# Saccharomyces cerevisiae Citrate synthase, mitochondrial (CIT1)

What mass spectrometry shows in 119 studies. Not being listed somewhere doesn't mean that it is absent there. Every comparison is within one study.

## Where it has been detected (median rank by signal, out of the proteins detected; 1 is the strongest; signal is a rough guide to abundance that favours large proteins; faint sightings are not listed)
- meiotic cells: #19 of 2600 (1 study)
- colonies: #44 of 2500 (1 study)
- yeast bread (Triticum aestivum with Saccharomyces cerevisiae): #110 of 1400 (1 study)
- cultured cells: #270 of 2800 (95 studies, middle half 120 to 420)

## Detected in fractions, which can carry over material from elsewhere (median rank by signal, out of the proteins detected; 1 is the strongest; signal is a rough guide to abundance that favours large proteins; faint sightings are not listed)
- cultured cells, mitochondria: #10 of 2600 (7 studies, 6 to 85)
- cultured cells, crude membranes: #99 of 3500 (1 study)
- cultured cells, vacuoles: #110 of 1600 (4 studies, 86 to 130)
- cultured cells, 3,000 g pellet: #200 of 3900 (1 study)
- cultured cells, 1,000 g pellet: #210 of 3900 (1 study)
- cultured cells, monosome fraction F1: #160 of 1000 (1 study)
- cultured cells, soluble fraction: #280 of 2200 (4 studies, 250 to 310)
- cultured cells, nucleus: #410 of 3300 (1 study)
- cultured cells, 6,000 g pellet: #490 of 4000 (1 study)
- cultured cells, insoluble fraction: #650 of 3000 (2 studies, 560 to 740)
- cultured cells, vacuolar membrane: #780 of 2600 (1 study)
- cultured cells, chromatin: #1400 of 4600 (1 study)

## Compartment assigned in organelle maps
- mitochondrion: yeast cells

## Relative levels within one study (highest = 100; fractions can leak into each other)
- fractions of cultured cells: crude membranes 100, whole 52, ER membranes, Rtn1 immunoisolation 28, carbonate-washed membranes 6
- fractions of cultured cells: 3,000 g pellet 100, 1,000 g pellet 72, 6,000 g pellet 22, 78,000 g pellet 1, down to 24,000 g pellet 1

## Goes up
- tunicamycin (4 h) vs untreated, in wild-type Saccharomyces cerevisiae cells grown in SCD medium: 1.7-fold (n=4)
- rpn4 deletion vs wild type, both untreated, in wild-type Saccharomyces cerevisiae cells grown in SCD medium: 1.6-fold (n=4)
- 37 °C for 30 min then recovery at 25 °C vs 25 °C, in soluble fraction of Saccharomyces cerevisiae cultures: 1.9-fold (n=3)
- 42 °C for 30 min then recovery at 25 °C vs 25 °C, in soluble fraction of Saccharomyces cerevisiae cultures: 1.8-fold (n=3)
- heat stress 37 °C for 30 min vs 25 °C, both with bortezomib, in Saccharomyces cerevisiae cells in culture, treated with bortezomib: 1.7-fold (n=3)
- 42 °C for 60 min vs 25 °C, wild type, in Saccharomyces cerevisiae cells: 2.2-fold (n=3)
- 37 °C for 60 min vs 25 °C, wild type, in Saccharomyces cerevisiae cells: 1.7-fold (n=3)
- 42 °C for 60 min vs 25 °C, Hsf1-depleted Msn2/4-deleted cells, in Saccharomyces cerevisiae cells: 2-fold (n=3)
- ubc4 deletion vs wild type, in exponentially growing Saccharomyces cerevisiae W303 cells in YEPD medium at 25 °C: 1.4-fold (n=3)
- 41°C for 4 h vs 25°C, in wild-type, in Saccharomyces cerevisiae BY4741 cells grown in YPD: 4.2-fold (n=3)
- 48 h vs 24 h of growth, wild type, in Saccharomyces cerevisiae whole-cell lysates from liquid culture: 3.2-fold (n=4)
- heat stress (39 C) vs unstressed, in formaldehyde cross-linked total lysate (low-speed clarified) of Saccharomyces cerevisiae cells expressing Myc-tagged Tpk3: 1.6-fold (n=3)
- 2 h glycerol at 37°C vs glucose, wild type, in Saccharomyces cerevisiae BY4741 cells: 2.7-fold (n=4)
- ethanol vs glucose as carbon source, wild type, in Saccharomyces cerevisiae cells: 17-fold (n=4)
- oleate vs glucose as carbon source, in whole cells of Saccharomyces cerevisiae strain BY4741: 2.9-fold (n=4)
- glucose starvation in SC medium for 20 h vs exponential growth in glucose medium, in haploid Saccharomyces cerevisiae cells grown in SCD medium: 1.6-fold (n=4)

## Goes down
- nitrogen limitation (C/N 50) vs carbon limitation, in Saccharomyces cerevisiae chemostat cultures at dilution rate 0.2 per hour: 1.7-fold (n=2)
- nitrogen limitation (C/N 115) vs carbon limitation, in Saccharomyces cerevisiae chemostat cultures at dilution rate 0.2 per hour: 2.3-fold (n=2)
- 12 °C vs 30 °C, in Saccharomyces cerevisiae bioethanol strain Ethanol Red grown in anaerobic glucose-limited chemostats: 3.8-fold (n=3)
- ups1Δ vs wild type, in Saccharomyces cerevisiae cells grown in synthetic complete glucose medium: 2.6-fold (n=4)
- Hsf1 depletion with Msn2/Msn4 deletion vs wild type, at 37 °C for 60 min, in Saccharomyces cerevisiae cells: 1.5-fold (n=3)
- 2 h recovery vs YPE growth, wild type, in Saccharomyces cerevisiae cells: 2.1-fold (n=3)
- PMR1 deletion vs wild type, in Saccharomyces cerevisiae cells grown on synthetic minimal glucose medium for 24 h: 1.4-fold (n=3)

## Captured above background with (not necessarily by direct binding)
- V5-Pdr3 pull-down vs untagged control, both under import stress, in anti-V5 pull-downs of V5-Pdr3 from W303 yeast cells vs anti-V5 pull-downs from W303 yeast cells (no V5 tag control): 2.4-fold (n=2)
- Psd1-His vs untagged wild type, in Psd1-His containing complexes from mitochondria of Saccharomyces cerevisiae: 3.8-fold (n=4)
- intermembrane space APEX vs no APEX, wild type, in streptavidin pull-downs of biotinylated proteins from isolated mitochondria of Saccharomyces cerevisiae: 5.9-fold (n=4)

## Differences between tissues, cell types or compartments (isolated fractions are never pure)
- Elo3-isolated ER membranes vs whole cell lysate, in Saccharomyces cerevisiae cells expressing Elo3 bait grown in SCD complete medium: 6.4-fold lower (n=3)
- Rtn1-isolated ER membranes vs whole cell lysate, in Saccharomyces cerevisiae cells expressing Rtn1 bait grown in SCD complete medium: 5.2-fold lower (n=3)